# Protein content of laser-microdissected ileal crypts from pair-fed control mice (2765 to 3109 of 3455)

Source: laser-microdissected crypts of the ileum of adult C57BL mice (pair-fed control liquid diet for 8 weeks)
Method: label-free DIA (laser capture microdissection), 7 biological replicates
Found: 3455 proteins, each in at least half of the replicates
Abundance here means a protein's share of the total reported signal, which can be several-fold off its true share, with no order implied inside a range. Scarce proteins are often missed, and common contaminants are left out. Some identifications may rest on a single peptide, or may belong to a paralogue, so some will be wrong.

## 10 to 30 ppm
Aatf – Protein AATF
Abcb4 – Phosphatidylcholine translocator ABCB4
Abcb6 – ATP-binding cassette sub-family B member 6
Abcg8 – ATP-binding cassette sub-family G member 8
Acad9 – Complex I assembly factor ACAD9, mitochondrial
Actr2 – Actin-related protein 2
Adar – Double-stranded RNA-specific adenosine deaminase
Adcy6 – Adenylate cyclase type 6
Adipoq – Adiponectin
Agmo – Alkylglycerol monooxygenase
Aifm2 – Ferroptosis suppressor protein 1
Alg13 – UDP-N-acetylglucosamine transferase subunit ALG13
Alpl – Alkaline phosphatase, tissue-nonspecific isozyme
Amn – Protein amnionless
Anapc1 – Anaphase-promoting complex subunit 1
Anapc7 – Anaphase-promoting complex subunit 7
Ankrd28 – Serine/threonine-protein phosphatase 6 regulatory ankyrin repeat subunit A
Arfrp1 – ADP-ribosylation factor-related protein 1
Arhgap42 – Rho GTPase-activating protein 42
Arhgef10l – Rho guanine nucleotide exchange factor 10-like protein
Arhgef2 – Rho guanine nucleotide exchange factor 2
Arl15 – ADP-ribosylation factor-like protein 15
Asns – Asparagine synthetase [glutamine-hydrolyzing]
Atm – Serine-protein kinase ATM
Atp1a2 – Sodium/potassium-transporting ATPase subunit alpha-2
Atp6ap1 – V-type proton ATPase subunit S1
Atp7a – Copper-transporting ATPase 1
Atp8a1 – Phospholipid-transporting ATPase IA
Aven – Cell death regulator Aven
Bag2 – BAG family molecular chaperone regulator 2
Bag5 – BAG family molecular chaperone regulator 5
Bcl10 – B-cell lymphoma/leukemia 10
Bcl2l1 – Bcl-2-like protein 1
Bin2 – Bridging integrator 2
Bin3 – Bridging integrator 3
Bltp1 – Bridge-like lipid transfer protein family member 1
Brd2 – Bromodomain-containing protein 2
Brk1 – Protein BRICK1
Btf3 – Transcription factor BTF3
Calcr – Calcitonin receptor
Capn13 – Calpain-13
Ccny – Cyclin-Y
Ccs – Copper chaperone for superoxide dismutase
Cd34 – Hematopoietic progenitor cell antigen CD34
Cert1 – Ceramide transfer protein
Ces2c – Acylcarnitine hydrolase
Cggbp1 – CGG triplet repeat-binding protein 1
Chmp2b – Charged multivesicular body protein 2b
Chp2 – Calcineurin B homologous protein 2
Cideb – Lipid transferase CIDEB
Clmn – Calmin
Clrn3 – Clarin-3
Commd3 – COMM domain-containing protein 3
Cp – Ceruloplasmin
Cpox – Oxygen-dependent coproporphyrinogen-III oxidase, mitochondrial
Ctcf – Transcriptional repressor CTCF
Ctdp1 – RNA polymerase II subunit A C-terminal domain phosphatase
Cth – Cystathionine gamma-lyase
Cx3cl1 – Fractalkine
Cyp2c40 – Cytochrome P450 2C40
Cyria – CYFIP-related Rac1 interactor A
Dcaf7 – DDB1- and CUL4-associated factor 7
Ddx39a – ATP-dependent RNA helicase DDX39A
Dennd2d – DENN domain-containing protein 2D
Desi2 – Deubiquitinase DESI2
Dhcr24 – Delta(24)-sterol reductase
Dhx32 – Putative pre-mRNA-splicing factor ATP-dependent RNA helicase DHX32
Dmap1 – DNA methyltransferase 1-associated protein 1
Dnaaf5 – Dynein axonemal assembly factor 5
Dnpep – Aspartyl aminopeptidase
Dock2 – Dedicator of cytokinesis protein 2
Dock8 – Dedicator of cytokinesis protein 8
Drg1 – Developmentally-regulated GTP-binding protein 1
Dtna – Dystrobrevin alpha
Eci2 – Enoyl-CoA delta isomerase 2
Edem3 – ER degradation-enhancing alpha-mannosidase-like protein 3
Ehmt1 – Histone-lysine N-methyltransferase EHMT1
Ehmt2 – Histone-lysine N-methyltransferase EHMT2
Eif2b2 – Translation initiation factor eIF2B subunit beta
Eif2b4 – Translation initiation factor eIF2B subunit delta
Enpp3 – Ectonucleotide pyrophosphatase/phosphodiesterase family member 3
Entpd7 – Ectonucleoside triphosphate diphosphohydrolase 7
Epb41l4b – Band 4.1-like protein 4B
Ephx2 – Bifunctional epoxide hydrolase 2
Ercc3 – General transcription and DNA repair factor IIH helicase/translocase subunit XPB
Exosc6 – Exosome complex component MTR3
Fam210b – Protein FAM210B, mitochondrial
Fam3a – Protein FAM3A
Fam83b – Protein FAM83B
Fam83c – Protein FAM83C
Fam98a – Protein FAM98A
Fblim1 – Filamin-binding LIM protein 1
Fbxl20 – F-box/LRR-repeat protein 20
Fkbp5 – Peptidyl-prolyl cis-trans isomerase FKBP5
Fmnl1 – Formin-like protein 1
Fmo4 – Dimethylaniline monooxygenase [N-oxide-forming] 4
Fmr1 – Fragile X messenger ribonucleoprotein 1
Fnbp4 – Formin-binding protein 4
Fyco1 – FYVE and coiled-coil domain-containing protein 1
Gabpa – GA-binding protein alpha chain
Galnt5 – Polypeptide N-acetylgalactosaminyltransferase 5
Galnt6 – Polypeptide N-acetylgalactosaminyltransferase 6
Get4 – Golgi to ER traffic protein 4 homolog
Gigyf2 – GRB10-interacting GYF protein 2
Glrx – Glutaredoxin-1
Gmeb2 – Glucocorticoid modulatory element-binding protein 2
Gnai1 – Guanine nucleotide-binding protein G(i) subunit alpha-1
Gnl2 – Nucleolar GTP-binding protein 2
Gnpat – Dihydroxyacetone phosphate acyltransferase
Golph3l – Golgi phosphoprotein 3-like
Gpat4 – Glycerol-3-phosphate acyltransferase 4
Gpx4 – Phospholipid hydroperoxide glutathione peroxidase GPX4
Gria4 – Glutamate receptor 4
Grm1 – Metabotropic glutamate receptor 1
Gsk3b – Glycogen synthase kinase-3 beta
Gss – Glutathione synthetase
Gstm5 – Glutathione S-transferase Mu 5
Gstp1 – Glutathione S-transferase P 1
Gtf3c4 – General transcription factor 3C polypeptide 4
Hdac6 – Protein deacetylase HDAC6
Heatr5b – HEAT repeat-containing protein 5B
Hectd1 – E3 ubiquitin-protein ligase HECTD1
Hira – Protein HIRA
Hk1 – Hexokinase-1
Hnrnpul1 – Heterogeneous nuclear ribonucleoprotein U-like protein 1
Hs1bp3 – HCLS1-binding protein 3
Hspbp1 – Hsp70-binding protein 1
Htra2 – Serine protease HTRA2, mitochondrial
Ifi27l2b – Interferon alpha-inducible protein 27-like protein 2B
Ilf2 – Interleukin enhancer-binding factor 2
Ino80 – Chromatin-remodeling ATPase INO80
Inpp5a – Inositol polyphosphate-5-phosphatase A
Ints10 – Integrator complex subunit 10
Ints11 – Integrator complex subunit 11
Ints5 – Integrator complex subunit 5
Ipo4 – Importin-4
Itgax – Integrin alpha-X
Itprid2 – Protein ITPRID2
Kat7 – Histone acetyltransferase KAT7
Kct2 – Keratinocyte-associated transmembrane protein 2
Kdelr1 – ER lumen protein-retaining receptor 1
Kif20b – Kinesin-like protein KIF20B
Kif21a – Kinesin-like protein KIF21A
Kif2c – Kinesin-like protein KIF2C
Kntc1 – Kinetochore-associated protein 1
Lap3 – Cytosol aminopeptidase
Lgr4 – Leucine-rich repeat-containing G-protein coupled receptor 4
Limd1 – LIM domain-containing protein 1
Llgl1 – Lethal(2) giant larvae protein homolog 1
Lrrc8a – Volume-regulated anion channel subunit LRRC8A
Lrrc8d – Volume-regulated anion channel subunit LRRC8D
Lrrfip1 – Leucine-rich repeat flightless-interacting protein 1
Lsm14a – Protein LSM14 homolog A
Lss – Lanosterol synthase
Maip1 – m-AAA protease-interacting protein 1, mitochondrial
Map4k3 – Mitogen-activated protein kinase kinase kinase kinase 3
Mapk4 – Mitogen-activated protein kinase 4
Mark2 – Serine/threonine-protein kinase MARK2
Mat2b – Methionine adenosyltransferase 2 subunit beta
Mcl1 – Induced myeloid leukemia cell differentiation protein Mcl-1 homolog
Mcm3ap – Germinal-center associated nuclear protein
Med6 – Mediator of RNA polymerase II transcription subunit 6
Mettl16 – RNA N(6)-adenosine-methyltransferase METTL16
Mgat5 – Alpha-1,6-mannosylglycoprotein 6-beta-N-acetylglucosaminyltransferase A
Mgst2 – Microsomal glutathione S-transferase 2
Mlxipl – Carbohydrate-responsive element-binding protein
Mob1b/Mob1a – MOB kinase activator 1B
Mob2 – MOB kinase activator 2
Mogat2 – 2-acylglycerol O-acyltransferase 2
Mospd2 – Motile sperm domain-containing protein 2
Mpeg1 – Macrophage-expressed gene 1 protein
Mrpl16 – Large ribosomal subunit protein uL16m
Mrpl21 – Large ribosomal subunit protein bL21m
Mrpl24 – Large ribosomal subunit protein uL24m
Mrpl46 – Large ribosomal subunit protein mL46
Mrps34 – Small ribosomal subunit protein mS34
Msl2 – E3 ubiquitin-protein ligase MSL2
mt-Nd3 – NADH-ubiquinone oxidoreductase chain 3
Mtfr1l – Mitochondrial fission regulator 1-like
Mtus1 – Microtubule-associated tumor suppressor 1 homolog
Mug1 – Murinoglobulin-1
Mxra7 – Matrix-remodeling-associated protein 7
Mxra8 – Matrix remodeling-associated protein 8
Myo7a – Unconventional myosin-VIIa
Naa25 – N-alpha-acetyltransferase 25, NatB auxiliary subunit
Naa40 – N-alpha-acetyltransferase 40
Naprt – Nicotinate phosphoribosyltransferase
Ncapg2 – Condensin-2 complex subunit G2
Ndel1 – Nuclear distribution protein nudE-like 1
Ndufa11 – NADH dehydrogenase [ubiquinone] 1 alpha subcomplex subunit 11
Ndufa5 – NADH dehydrogenase [ubiquinone] 1 alpha subcomplex subunit 5
Nek2/Irak1 – Serine/threonine-protein kinase Nek2
Nek9 – Serine/threonine-protein kinase Nek9
Nemf – Ribosome quality control complex subunit NEMF
Nfu1 – NFU1 iron-sulfur cluster scaffold homolog, mitochondrial
Nln – Neurolysin, mitochondrial
Nol6 – Nucleolar protein 6
Nova1 – RNA-binding protein Nova-1
Nox1 – NADPH oxidase 1
Noxo1 – NADPH oxidase organizer 1
Npm3 – Nucleoplasmin-3
Npnt – Nephronectin
Nradd – Death domain-containing membrane protein NRADD
Nudcd1 – NudC domain-containing protein 1
Numb – Protein numb homolog
Nup188 – Nucleoporin NUP188
Osbpl8 – Oxysterol-binding protein-related protein 8
P01654 – Ig kappa chain V-III region PC 2880/PC 1229
Pak2 – Serine/threonine-protein kinase PAK 2
Panx1 – Pannexin-1
Pard6b – Partitioning defective 6 homolog beta
Parl – Presenilin-associated rhomboid-like protein, mitochondrial
Parp12 – Protein mono-ADP-ribosyltransferase PARP12
Paxbp1 – PAX3- and PAX7-binding protein 1
Pcm1 – Pericentriolar material 1 protein
Pdcd2 – Programmed cell death protein 2
Pde5a – cGMP-specific 3',5'-cyclic phosphodiesterase
Pdia5 – Protein disulfide-isomerase A5
Pdk1 – [Pyruvate dehydrogenase (acetyl-transferring)] kinase isozyme 1, mitochondrial
Pdk3 – [Pyruvate dehydrogenase (acetyl-transferring)] kinase isozyme 3, mitochondrial
Pdxk – Pyridoxal kinase
Pet117 – Protein PET117 homolog, mitochondrial
Pex16 – Peroxisomal membrane protein PEX16
Pias1 – E3 SUMO-protein ligase PIAS1
Pik3c2a – Phosphatidylinositol 4-phosphate 3-kinase C2 domain-containing subunit alpha
Pik3r1 – Phosphatidylinositol 3-kinase regulatory subunit alpha
Plekha7 – Pleckstrin homology domain-containing family A member 7
Pltp – Phospholipid transfer protein
Pm20d1 – N-fatty-acyl-amino acid synthase/hydrolase PM20D1
Polr1b – DNA-directed RNA polymerase I subunit RPA2
Polr2g – DNA-directed RNA polymerase II subunit RPB7
Polr2j – DNA-directed RNA polymerase II subunit RPB11
Pop4 – Ribonuclease P protein subunit p29
Ppfibp1 – Liprin-beta-1
Ppp1r10 – Serine/threonine-protein phosphatase 1 regulatory subunit 10
Ppp3r1 – Calcineurin subunit B type 1
Ppp4r4 – Serine/threonine-protein phosphatase 4 regulatory subunit 4
Prkar2b – cAMP-dependent protein kinase type II-beta regulatory subunit
Prom1 – Prominin-1
Prpf31 – U4/U6 small nuclear ribonucleoprotein Prp31
Psme4 – Proteasome activator complex subunit 4
Ptbp3 – Polypyrimidine tract-binding protein 3
Puf60 – Poly(U)-binding-splicing factor PUF60
Pum3 – Pumilio homolog 3
Pycr3 – Pyrroline-5-carboxylate reductase 3
Q9CPS8 – Small membrane A-kinase anchor protein
Rab22a – Ras-related protein Rab-22A
Ralbp1 – RalA-binding protein 1
Rap2b – Ras-related protein Rap-2b
Rars2 – Probable arginine--tRNA ligase, mitochondrial
Raver1 – Ribonucleoprotein PTB-binding 1
Rbm15 – RNA-binding protein 15
Rcor1 – REST corepressor 1
Rdh10 – Retinol dehydrogenase 10
Reep4 – Receptor expression-enhancing protein 4
Ripk1 – Receptor-interacting serine/threonine-protein kinase 1
Rnasel – 2-5A-dependent ribonuclease
Rpap1 – RNA polymerase II-associated protein 1
Rragd – Ras-related GTP-binding protein D
Rreb1 – Ras-responsive element-binding protein 1
Rufy3 – Protein RUFY3
Rxrb – Retinoic acid receptor RXR-beta
Saraf – Store-operated calcium entry-associated regulatory factor
Scamp1 – Secretory carrier-associated membrane protein 1
Scfd2 – Sec1 family domain-containing protein 2
Selenof – Selenoprotein F
Sepsecs – O-phosphoseryl-tRNA(Sec) selenium transferase
Septin11 – Septin-11
Serpina3k – Serine protease inhibitor A3K
Serpinc1 – Antithrombin-III
Sestd1 – SEC14 domain and spectrin repeat-containing protein 1
Sh3gl1 – Endophilin-A2
Shmt1 – Serine hydroxymethyltransferase, cytosolic
Slbp – Histone RNA hairpin-binding protein
Slc35a1 – CMP-sialic acid transporter
Slc3a1 – Amino acid transporter heavy chain SLC3A1
Slc4a7 – Sodium bicarbonate cotransporter 3
Slc5a8 – Sodium-coupled monocarboxylate transporter 1
Slc6a19 – Sodium-dependent neutral amino acid transporter B(0)AT1
Slc9c1 – Solute carrier family 9 member C1
Snx12 – Sorting nexin-12
Sorl1 – Sortilin-related receptor
Sp1 – Transcription factor Sp1
Sp110 – Sp110 nuclear body protein
Sqstm1 – Sequestosome-1
Srrm1 – Serine/arginine repetitive matrix protein 1
Srsf9 – Serine/arginine-rich splicing factor 9
Stau1 – Double-stranded RNA-binding protein Staufen homolog 1
Strn4 – Striatin-4
Suds3 – Sin3 histone deacetylase corepressor complex component SDS3
Sult1d1 – Sulfotransferase 1 family member D1
Suv39h1 – Histone-lysine N-methyltransferase SUV39H1
Syk – Tyrosine-protein kinase SYK
Syt1 – Synaptotagmin-1
Taf5 – Transcription initiation factor TFIID subunit 5
Taf6 – Transcription initiation factor TFIID subunit 6
Taf9b/Taf9 – Transcription initiation factor TFIID subunit 9B
Taok3 – Serine/threonine-protein kinase TAO3
Tbl1xr1 – F-box-like/WD repeat-containing protein TBL1XR1
Tex10 – Testis-expressed protein 10
Tfam – Transcription factor A, mitochondrial
Tgoln1 – Trans-Golgi network integral membrane protein 1
Thada – tRNA (32-2'-O)-methyltransferase regulator THADA
Timeless – Protein timeless homolog
Tmem120a – Transmembrane protein 120A
Tmem186 – Transmembrane protein 186
Tmem192 – Transmembrane protein 192
Tmem208 – Transmembrane protein 208
Tmem41a – Transmembrane protein 41A
Tmem63a – Mechanosensitive cation channel TMEM63A
Tmf1 – TATA element modulatory factor
Tmod3 – Tropomodulin-3
Tp53bp1 – TP53-binding protein 1
Trappc12 – Trafficking protein particle complex subunit 12
Ttc38 – Tetratricopeptide repeat protein 38
Txndc17 – Thioredoxin domain-containing protein 17
Ube3b – Ubiquitin-protein ligase E3B
Ubqln1 – Ubiquilin-1
Ufm1 – Ubiquitin-fold modifier 1
Ugdh – UDP-glucose 6-dehydrogenase
Ugp2 – UTP--glucose-1-phosphate uridylyltransferase
Ugt1a6 – UDP-glucuronosyltransferase 1A6
Uimc1 – BRCA1-A complex subunit RAP80
Upf2 – Regulator of nonsense transcripts 2
Uprt – Uracil phosphoribosyltransferase homolog
Urb1 – Nucleolar pre-ribosomal-associated protein 1
Usp19 – Ubiquitin carboxyl-terminal hydrolase 19
Utp14a – U3 small nucleolar RNA-associated protein 14 homolog A
Vasp – Vasodilator-stimulated phosphoprotein
Vbp1 – Prefoldin subunit 3
Vdr – Vitamin D3 receptor
Vti1a – Vesicle transport through interaction with t-SNAREs homolog 1A
Vtn – Vitronectin
Washc1 – WASH complex subunit 1
Washc5 – WASH complex subunit 5
Wdfy4 – WD repeat- and FYVE domain-containing protein 4
Wdr11 – WD repeat-containing protein 11
Wdr33 – pre-mRNA 3' end processing protein WDR33
Wdr37 – WD repeat-containing protein 37
Ykt6 – Synaptobrevin homolog YKT6
Ylpm1 – YLP motif-containing protein 1
Zc3hc1 – Zinc finger C3HC-type protein 1
Znf512 – Zinc finger protein 512
Znfx1 – NFX1-type zinc finger-containing protein 1
Zswim8 – Zinc finger SWIM domain-containing protein 8